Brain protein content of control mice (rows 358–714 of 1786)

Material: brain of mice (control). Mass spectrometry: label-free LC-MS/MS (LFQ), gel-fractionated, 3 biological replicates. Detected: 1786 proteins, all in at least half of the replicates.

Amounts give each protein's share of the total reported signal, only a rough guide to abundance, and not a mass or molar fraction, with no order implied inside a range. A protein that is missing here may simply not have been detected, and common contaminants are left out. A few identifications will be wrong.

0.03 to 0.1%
Gene name	Accession	Protein
Abr	Q5SSL4	Active breakpoint cluster region-related protein
Acad9	Q8JZN5	Complex I assembly factor ACAD9, mitochondrial
Actn2	Q9JI91	Alpha-actinin-2
Ap1g1	P22892	AP-1 complex subunit gamma-1
Aqp4	P55088	Aquaporin-4
Arhgef11	Q68FM7	Rho guanine nucleotide exchange factor 11
Arhgef2	Q60875	Rho guanine nucleotide exchange factor 2
Cadm1	Q8R5M8	Cell adhesion molecule 1
Cdc42bpb	Q7TT50	Serine/threonine-protein kinase MRCK beta
Cend1	Q9JKC6	Cell cycle exit and neuronal differentiation protein 1
Coro2b	Q8BH44	Coronin-2B
Ctnnd2	O35927	Catenin delta-2
Cul5	Q9D5V5	Cullin-5
Dars1	Q922B2	Aspartate--tRNA ligase, cytoplasmic
Dclk1	Q9JLM8	Serine/threonine-protein kinase DCLK1
Ddx1	Q91VR5	ATP-dependent RNA helicase DDX1
Dlg1	Q811D0	Disks large homolog 1
Dlg3	P70175	Disks large homolog 3
Eef1a1	P10126	Elongation factor 1-alpha 1
Gap43	P06837	Neuromodulin
Gk	Q64516	Glycerol kinase
Gphn	Q8BUV3	Gephyrin
Grm2	Q14BI2	Metabotropic glutamate receptor 2
Gsn	P13020	Gelsolin
H1-4	P43274	Histone H1.4
Hbb-b1/Hbb-b2	P02088	Hemoglobin subunit beta-1
Hnrnpl	Q8R081	Heterogeneous nuclear ribonucleoprotein L
Hnrnpul2	Q00PI9	Heterogeneous nuclear ribonucleoprotein U-like protein 2
Hspa2	P17156	Heat shock-related 70 kDa protein 2
Iars1	Q8BU30	Isoleucine--tRNA ligase, cytoplasmic
Kcna1	P16388	Potassium voltage-gated channel subfamily A member 1
Kif5b	Q61768	Kinesin-1 heavy chain
Kifap3	P70188	Kinesin-associated protein 3
Lap3	Q9CPY7	Cytosol aminopeptidase
Ldhb	P16125	L-lactate dehydrogenase B chain
Lta4h	P24527	Leukotriene A-4 hydrolase
Madd	Q80U28	MAP kinase-activating death domain protein
Maoa	Q64133	Amine oxidase [flavin-containing] A
Me3	Q8BMF3	NADP-dependent malic enzyme, mitochondrial
Mog	Q61885	Myelin-oligodendrocyte glycoprotein
Mthfd1l	Q3V3R1	Monofunctional C1-tetrahydrofolate synthase, mitochondrial
Mtnd1	P03888	NADH-ubiquinone oxidoreductase chain 1
Mtnd4	P03911	NADH-ubiquinone oxidoreductase chain 4
Mtnd5	P03921	NADH-ubiquinone oxidoreductase chain 5
Mtor	Q9JLN9	Serine/threonine-protein kinase mTOR
Myh14	Q6URW6	Myosin-14
Nomo1	Q6GQT9	BOS complex subunit NOMO1
Opcml	G5E8G3	Opioid binding protein/cell adhesion molecule-like
Pabpc1	P29341	Polyadenylate-binding protein 1
Palm	Q9Z0P4	Paralemmin-1
Pcdh1	F7BJK1	Protocadherin 1
Pdha1	P35486	Pyruvate dehydrogenase E1 component subunit alpha, somatic form, mitochondrial
Pdia4	P08003	Protein disulfide-isomerase A4
Plcl2	Q8K394	Inactive phospholipase C-like protein 2
Pls3	Q99K51	Plastin-3
Ppp3cb	P48453	Serine/threonine-protein phosphatase 2B catalytic subunit beta isoform
Prpf8	Q99PV0	Pre-mRNA-processing-splicing factor 8
Psmd1	Q3TXS7	26S proteasome non-ATPase regulatory subunit 1
Rab3gap2	Q8BMG7	Rab3 GTPase-activating protein non-catalytic subunit
Rapgef4	Q9EQZ6	Rap guanine nucleotide exchange factor 4
Rdx	P26043	Radixin
Relch	Q148V7	RAB11-binding protein RELCH
Rgs7	O54829	Regulator of G-protein signaling 7
Rims1	Q99NE5	Regulating synaptic membrane exocytosis protein 1
Robo2	Q7TPD3	Roundabout homolog 2
Rtn3	Q9ES97	Reticulon-3
Septin11	Q8C1B7	Septin-11
Sfpq	Q8VIJ6	Splicing factor, proline- and glutamine-rich
Sgip1	Q8VD37	SH3-containing GRB2-like protein 3-interacting protein 1
Slc25a22	Q9D6M3	Mitochondrial glutamate carrier 1
Slc2a3	P32037	Solute carrier family 2, facilitated glucose transporter member 3
Slc44a1	Q6X893	Choline transporter-like protein 1
Slc6a17	Q8BJI1	Sodium-dependent neutral amino acid transporter SLC6A17
Sod1	P08228	Superoxide dismutase [Cu-Zn]
Sptbn4	E9PX29	Spectrin beta chain
Stxbp5	Q8K400	Syntaxin-binding protein 5
Stxbp5l	Q5DQR4	Syntaxin-binding protein 5-like
Tars2	Q3UQ84	Threonine--tRNA ligase, mitochondrial
Tecr	Q9CY27	Very-long-chain enoyl-CoA reductase
Tspan2	Q922J6	Tetraspanin-2
Ttc7b	E9Q6P5	Tetratricopeptide repeat protein 7B
Tubb5	P99024	Tubulin beta-5 chain
Uggt1	Q6P5E4	UDP-glucose:glycoprotein glucosyltransferase 1
Ugp2	Q91ZJ5	UTP--glucose-1-phosphate uridylyltransferase
Uso1	Q9Z1Z0	General vesicular transport factor p115
Usp7	Q6A4J8	Ubiquitin carboxyl-terminal hydrolase 7
Vamp2	P63044	Vesicle-associated membrane protein 2
Vars1	Q9Z1Q9	Valine--tRNA ligase
Vcan	Q62059	Versican core protein

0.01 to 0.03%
Gene name	Accession	Name
Aak1	Q3UHJ0	AP2-associated protein kinase 1
Abat	P61922	4-aminobutyrate aminotransferase, mitochondrial
Abcb1a	P21447	ATP-dependent translocase ABCB1
Abcb7	Q61102	Iron-sulfur clusters transporter ABCB7, mitochondrial
Abcb8	Q9CXJ4	Mitochondrial potassium channel ATP-binding subunit
Abi2	P62484	Abl interactor 2
Acaca	Q5SWU9	Acetyl-CoA carboxylase 1
Acadvl	P50544	Very long-chain specific acyl-CoA dehydrogenase, mitochondrial
Aco1	P28271	Cytoplasmic aconitate hydratase
Acsf2	Q8VCW8	Medium-chain acyl-CoA ligase ACSF2, mitochondrial
Acsl1	P41216	Long-chain-fatty-acid--CoA ligase 1
Adam23	Q9R1V7	Disintegrin and metalloproteinase domain-containing protein 23
Adcy5	P84309	Adenylate cyclase type 5
Adcy9	P51830	Adenylate cyclase type 9
Aifm1	Q9Z0X1	Apoptosis-inducing factor 1, mitochondrial
Ak5	Q920P5	Adenylate kinase isoenzyme 5
Alb	P07724	Albumin
Aldh4a1	Q8CHT0	Delta-1-pyrroline-5-carboxylate dehydrogenase, mitochondrial
Aldh6a1	Q9EQ20	Methylmalonate-semialdehyde/malonate-semialdehyde dehydrogenase [acylating], mitochondrial
Aldh7a1	Q9DBF1	Alpha-aminoadipic semialdehyde dehydrogenase
Ampd2	Q9DBT5	AMP deaminase 2
App	P12023	Amyloid-beta precursor protein
Arfgef2	A2A5R2	Brefeldin A-inhibited guanine nucleotide-exchange protein 2
Arhgef7	Q9ES28	Rho guanine nucleotide exchange factor 7
Atad3a	Q925I1	ATPase family AAA domain-containing protein 3A
Atic	Q9CWJ9	Bifunctional purine biosynthesis protein ATIC
Atp5f1c	Q91VR2	ATP synthase F(1) complex subunit gamma, mitochondrial
Atp5pb	Q9CQQ7	ATP synthase peripheral stalk subunit b, mitochondrial
Atp6v1g2	Q9WTT4	V-type proton ATPase subunit G 2
Atp6v1h	Q8BVE3	V-type proton ATPase subunit H
Baiap2	Q8BKX1	BAR/IMD domain-containing adapter protein 2
Bcr	Q6PAJ1	Breakpoint cluster region protein
Cacna1a	P97445	Voltage-dependent P/Q-type calcium channel subunit alpha-1A
Cacna1b	O55017	Voltage-dependent N-type calcium channel subunit alpha-1B
Cacna1e	Q61290	Voltage-dependent R-type calcium channel subunit alpha-1E
Cacna2d3	Q9Z1L5	Voltage-dependent calcium channel subunit alpha-2/delta-3
Cadps2	Q8BYR5	Calcium-dependent secretion activator 2
Camk2g	Q923T9	Calcium/calmodulin-dependent protein kinase type II subunit gamma
Capn2	O08529	Calpain-2 catalytic subunit
Caskin1	Q6P9K8	Caskin-1
Cdh2	P15116	Cadherin-2
Cds2	Q99L43	Phosphatidate cytidylyltransferase 2
Cit	P49025	Citron Rho-interacting kinase
Ckap4	Q8BMK4	Cytoskeleton-associated protein 4
Cnr1	P47746	Cannabinoid receptor 1
Cntfr	O88507	Ciliary neurotrophic factor receptor subunit alpha
Cntn2	Q61330	Contactin-2
Copa	Q8CIE6	Coatomer subunit alpha
Coro1b	Q9WUM3	Coronin-1B
Coro1c	Q9WUM4	Coronin-1C
Cpne5	Q8JZW4	Copine-5
Crat	P47934	Carnitine O-acetyltransferase
Cs	Q9CZU6	Citrate synthase, mitochondrial
Csde1	Q91W50	Cold shock domain-containing protein E1
Cse1l	Q9ERK4	Exportin-2
Cttnbp2	B9EJA2	Cortactin-binding protein 2
Cul1	Q9WTX6	Cullin-1
Cul2	Q9D4H8	Cullin-2
Cul4b	A2A432	Cullin-4B
Cycs	P62897	Cytochrome c, somatic
Ddx3x/D1Pas1	Q62167	ATP-dependent RNA helicase DDX3X
Dgkb	Q6NS52	Diacylglycerol kinase beta
Dhx15	O35286	ATP-dependent RNA helicase DHX15
Diaph1	O08808	Protein diaphanous homolog 1
Dip2b	Q3UH60	Disco-interacting protein 2 homolog B
Dlg2	Q91XM9	Disks large homolog 2
Dnajc11	Q5U458	DnaJ homolog subfamily C member 11
Dock3	Q8CIQ7	Dedicator of cytokinesis protein 3
Dock4	P59764	Dedicator of cytokinesis protein 4
Dock9	Q8BIK4	Dedicator of cytokinesis protein 9
Dpp3	Q99KK7	Dipeptidyl peptidase 3
Dync1i1	O88485	Cytoplasmic dynein 1 intermediate chain 1
Dync1li1	Q8R1Q8	Cytoplasmic dynein 1 light intermediate chain 1
Efr3b	Q6ZQ18	Protein EFR3 homolog B
Ehd1	Q9WVK4	EH domain-containing protein 1
Eif3c	Q8R1B4	Eukaryotic translation initiation factor 3 subunit C
Eif3l	Q8QZY1	Eukaryotic translation initiation factor 3 subunit L
Emc1	Q8C7X2	ER membrane protein complex subunit 1
Eno2	P17183	Gamma-enolase
Epha4	Q03137	Ephrin type-A receptor 4
Epn1	Q80VP1	Epsin-1
Eps15l1	Q60902	Epidermal growth factor receptor substrate 15-like 1
Exoc4	O35382	Exocyst complex component 4
Exoc5	Q3TPX4	Exocyst complex component 5
Ezr	P26040	Ezrin
Farsb	Q9WUA2	Phenylalanine--tRNA ligase beta subunit
Fh	P97807	Fumarate hydratase, mitochondrial
Flna	Q8BTM8	Filamin-A
Fmnl2	A2APV2	Formin-like protein 2
G6pdx	Q00612	Glucose-6-phosphate 1-dehydrogenase X
Gabbr1	Q9WV18	Gamma-aminobutyric acid type B receptor subunit 1
Gad1	P48318	Glutamate decarboxylase 1
Gak	Q99KY4	Cyclin-G-associated kinase
Gars1	Q9CZD3	Glycine--tRNA ligase
Ggt7	Q99JP7	Glutathione hydrolase 7
Git1	Q68FF6	ARF GTPase-activating protein GIT1
Glg1	Q61543	Golgi apparatus protein 1
Gmps	Q3THK7	GMP synthase [glutamine-hydrolyzing]
Got2	P05202	Aspartate aminotransferase, mitochondrial
Gpr37l1	Q99JG2	G-protein coupled receptor 37-like 1
Gps1	Q99LD4	COP9 signalosome complex subunit 1
Gripap1	Q8VD04	GRIP1-associated protein 1
Grk2	Q99MK8	Beta-adrenergic receptor kinase 1
Grm7	Q68ED2	Metabotropic glutamate receptor 7
Gspt1	Q8R050	Eukaryotic peptide chain release factor GTP-binding subunit ERF3A
Gucy1b1	O54865	Guanylate cyclase soluble subunit beta-1
Hacd3	Q8K2C9	Very-long-chain (3R)-3-hydroxyacyl-CoA dehydratase 3
Hcn2	O88703	Potassium/sodium hyperpolarization-activated cyclic nucleotide-gated channel 2
Hectd4	E9Q2E4	HECT domain E3 ubiquitin protein ligase 4
Hepacam	Q640R3	Hepatic and glial cell adhesion molecule
Hip1r	Q9JKY5	Huntingtin-interacting protein 1-related protein
Hnrnpa3	Q8BG05	Heterogeneous nuclear ribonucleoprotein A3
Hnrnpm	Q9D0E1	Heterogeneous nuclear ribonucleoprotein M
Hnrnpr	Q8VHM5	Heterogeneous nuclear ribonucleoprotein Q
Hp1bp3	Q3TEA8	Heterochromatin protein 1-binding protein 3
Hsd17b4	P51660	Peroxisomal multifunctional enzyme type 2
Hspa1a/Hspa1b	Q61696	Heat shock 70 kDa protein 1A
Huwe1	Q7TMY8	E3 ubiquitin-protein ligase HUWE1
Idh3a	Q9D6R2	Isocitrate dehydrogenase [NAD] subunit alpha, mitochondrial
Ilf3	Q9Z1X4	Interleukin enhancer-binding factor 3
Inpp4a	Q9EPW0	Inositol polyphosphate-4-phosphatase type I A
Ipo7	Q9EPL8	Importin-7
Iqsec2	Q5DU25	IQ motif and SEC7 domain-containing protein 2
Itsn1	Q9Z0R4	Intersectin-1
Kalrn	A2CG49	Kalirin
Kars1	Q99MN1	Lysine--tRNA ligase
Kbtbd11	Q8BNW9	Kelch repeat and BTB domain-containing protein 11
Kcnd2	Q9Z0V2	A-type voltage-gated potassium channel KCND2
Kcnma1	Q08460	Calcium-activated potassium channel subunit alpha-1
Klc1	O88447	Kinesin light chain 1
Lamb2	Q61292	Laminin subunit beta-2
Lamc1	P02468	Laminin subunit gamma-1
Lars1	Q8BMJ2	Leucine--tRNA ligase, cytoplasmic
Ldha	P06151	L-lactate dehydrogenase A chain
Lingo1	Q9D1T0	Leucine-rich repeat and immunoglobulin-like domain-containing nogo receptor-interacting protein 1
Lmnb1	P14733	Lamin-B1
Lrrc47	Q505F5	Leucine-rich repeat-containing protein 47
Mapk8ip3	Q9ESN9	C-Jun-amino-terminal kinase-interacting protein 3
Mars1	Q68FL6	Methionine--tRNA ligase, cytoplasmic
Mccc1	Q99MR8	Methylcrotonoyl-CoA carboxylase subunit alpha, mitochondrial
Mdh1	P14152	Malate dehydrogenase, cytoplasmic
Me1	P06801	NADP-dependent malic enzyme
Mfn2	Q80U63	Mitofusin-2
Mgst3	Q9CPU4	Glutathione S-transferase 3, mitochondrial
Mink1	Q9JM52	Misshapen-like kinase 1
Mobp	Q9D2P8	Myelin-associated oligodendrocyte basic protein
Mon2	Q80TL7	Protein MON2 homolog
Mpc2	Q9D023	Mitochondrial pyruvate carrier 2
Mpp3	O88910	MAGUK p55 subfamily member 3
Mtatp6	P00848	ATP synthase F(0) complex subunit a
Mtco2	P00405	Cytochrome c oxidase subunit 2
Myh11	O08638	Myosin-11
Nars1	Q8BP47	Asparagine--tRNA ligase, cytoplasmic
Nckipsd	Q9ESJ4	NCK-interacting protein with SH3 domain
Ngef	Q8CHT1	Ephexin-1
Nlgn2	Q69ZK9	Neuroligin-2
Nos1	Q9Z0J4	Nitric oxide synthase 1
Npm1	Q61937	Nucleophosmin
Nt5dc3	Q3UHB1	5'-nucleotidase domain-containing protein 3
Nwd2	Q6P5U7	NACHT and WD repeat domain-containing protein 2
Olfm1	O88998	Noelin
Pacs1	Q8K212	Phosphofurin acidic cluster sorting protein 1
Pals2	Q9JLB0	Protein PALS2
Pccb	Q99MN9	Propionyl-CoA carboxylase beta chain, mitochondrial
Pck2	Q8BH04	Phosphoenolpyruvate carboxykinase [GTP], mitochondrial
Pde1a	Q61481	Dual specificity calcium/calmodulin-dependent 3',5'-cyclic nucleotide phosphodiesterase 1A
Pde1b	Q01065	Dual specificity calcium/calmodulin-dependent 3',5'-cyclic nucleotide phosphodiesterase 1B
Pdhx	Q8BKZ9	Pyruvate dehydrogenase protein X component, mitochondrial
Pgam1	Q9DBJ1	Phosphoglycerate mutase 1
Pgk1	P09411	Phosphoglycerate kinase 1
Phf24	Q80TL4	PHD finger protein 24
Pitpnm1	O35954	Membrane-associated phosphatidylinositol transfer protein 1
Plxnb1	Q8CJH3	Plexin-B1
Por	P37040	NADPH--cytochrome P450 reductase
Ppm1e	Q80TL0	Protein phosphatase 1E
Ppp1r9a	H3BJD6	Neurabin-1
Ppp1r9b	Q6R891	Neurabin-2
Ppp2r2a	Q6P1F6	Serine/threonine-protein phosphatase 2A 55 kDa regulatory subunit B alpha isoform
Ppp2r5d	Q91V89	Serine/threonine-protein phosphatase 2A 56 kDa regulatory subunit
Ppp5c	Q60676	Serine/threonine-protein phosphatase 5
Prdx2	Q61171	Peroxiredoxin-2
Prep	Q9QUR6	Prolyl endopeptidase
Prkca	P20444	Protein kinase C alpha type
Prkcsh	O08795	Glucosidase 2 subunit beta
Psmc1	P62192	26S proteasome regulatory subunit 4
Psmd3	P14685	26S proteasome non-ATPase regulatory subunit 3
Ptk2b	Q9QVP9	Protein-tyrosine kinase 2-beta
Ptpn11	P35235	Tyrosine-protein phosphatase non-receptor type 11
Ptprs	B0V2N1	Receptor-type tyrosine-protein phosphatase S
Rab10	P61027	Ras-related protein Rab-10
Rab6a/Rab6b	P35279	Ras-related protein Rab-6A
Rabgap1	A2AWA9	Rab GTPase-activating protein 1
Rapgef2	Q8CHG7	Rap guanine nucleotide exchange factor 2
Rars1	Q9D0I9	Arginine--tRNA ligase, cytoplasmic
Rasgrf2	P70392	Ras-specific guanine nucleotide-releasing factor 2
Rhot1	Q8BG51	Mitochondrial Rho GTPase 1
Rnpep	Q8VCT3	Aminopeptidase B
Rph3a	P47708	Rabphilin-3A
Rpn2	Q9DBG6	Dolichyl-diphosphooligosaccharide--protein glycosyltransferase subunit 2
Rtcb	Q99LF4	RNA-splicing ligase RtcB homolog
Rufy3	Q9D394	Protein RUFY3
Samm50	Q8BGH2	Sorting and assembly machinery component 50 homolog
Sars1	P26638	Serine--tRNA ligase, cytoplasmic
Scai	Q8C8N2	Protein SCAI
Sec23a	Q01405	Protein transport protein Sec23A
Sec31a	Q3UPL0	Protein transport protein Sec31A
Septin6	Q9R1T4	Septin-6
Septin9	Q80UG5	Septin-9
Sez6l2	Q4V9Z5	Seizure 6-like protein 2
Sf3b1	Q99NB9	Splicing factor 3B subunit 1
Sf3b3	Q921M3	Splicing factor 3B subunit 3
Sfxn3	Q91V61	Sideroflexin-3
Sh3gl2	Q62420	Endophilin-A1
Slc16a1	P53986	Monocarboxylate transporter 1
Slc1a4	O35874	Neutral amino acid transporter A
Slc24a2	Q8BUN9	Sodium/potassium/calcium exchanger 2
Slc25a11	Q9CR62	Mitochondrial 2-oxoglutarate/malate carrier protein
Slc27a4	Q91VE0	Long-chain fatty acid transport protein 4
Slc32a1	O35633	Vesicular inhibitory amino acid transporter
Slc44a2	Q8BY89	Choline transporter-like protein 2
Slc6a7	Q6PGE7	Sodium-dependent proline transporter
Slc7a14	Q8BXR1	Solute carrier family 7 member 14
Slk	O54988	STE20-like serine/threonine-protein kinase
Smarcc2	Q6PDG5	SWI/SNF complex subunit SMARCC2
Snd1	Q78PY7	Staphylococcal nuclease domain-containing protein 1
Snrnp200	Q6P4T2	U5 small nuclear ribonucleoprotein 200 kDa helicase
Snx27	Q3UHD6	Sorting nexin-27
Srgap3	Q812A2	SLIT-ROBO Rho GTPase-activating protein 3
Sucla2	Q9Z2I9	Succinate--CoA ligase [ADP-forming] subunit beta, mitochondrial
Syncrip	Q7TMK9	Heterogeneous nuclear ribonucleoprotein Q
Syne1	Q6ZWR6	Nesprin-1
Syt2	P46097	Synaptotagmin-2
Tanc2	A2A690	Protein TANC2
Tars1	Q9D0R2	Threonine--tRNA ligase 1, cytoplasmic
Tecpr1	Q80VP0	Tectonin beta-propeller repeat-containing protein 1
Tenm4	Q3UHK6	Teneurin-4
Tfrc	Q62351	Transferrin receptor protein 1
Thop1	Q8C1A5	Thimet oligopeptidase
Thrap3	Q569Z6	Thyroid hormone receptor-associated protein 3
Tln1	P26039	Talin-1
Tmem30a	Q8VEK0	Cell cycle control protein 50A
Tpi1	P17751	Triosephosphate isomerase
Tpm3-rs7	D3Z2H9	Tropomyosin 3, related sequence 7
Tpr	F6ZDS4	Nucleoprotein TPR
Trap1	Q9CQN1	Heat shock protein 75 kDa, mitochondrial
Trim2	Q9ESN6	Tripartite motif-containing protein 2
Trim3	Q9R1R2	Tripartite motif-containing protein 3
Ttyh1	Q9D3A9	Protein tweety homolog 1
Tufm	Q8BFR5	Elongation factor Tu, mitochondrial
Ube2o	Q6ZPJ3	(E3-independent) E2 ubiquitin-conjugating enzyme UBE2O
Ubqln2	Q9QZM0	Ubiquilin-2
Upf1	Q9EPU0	Regulator of nonsense transcripts 1
Uqcrc2	Q9DB77	Cytochrome b-c1 complex subunit 2, mitochondrial
Usp14	Q9JMA1	Ubiquitin carboxyl-terminal hydrolase 14
Vcpip1	Q8CDG3	Deubiquitinating protein VCPIP1
Vdac1	Q60932	Non-selective voltage-gated ion channel VDAC1
Vps13a	Q5H8C4	Intermembrane lipid transfer protein VPS13A
Vps45	P97390	Vacuolar protein sorting-associated protein 45
Vps51	Q3UVL4	Vacuolar protein sorting-associated protein 51 homolog
Vps53	Q8CCB4	Vacuolar protein sorting-associated protein 53 homolog
Vwa8	Q8CC88	von Willebrand factor A domain-containing protein 8
Washc5	Q8C2E7	WASH complex subunit 5
Wdfy3	Q6VNB8	WD repeat and FYVE domain-containing protein 3
Wdr47	Q8CGF6	WD repeat-containing protein 47
Wfs1	P56695	Wolframin
Xpnpep1	Q6P1B1	Xaa-Pro aminopeptidase 1
Xpo1	Q6P5F9	Exportin-1
Xpo7	Q9EPK7	Exportin-7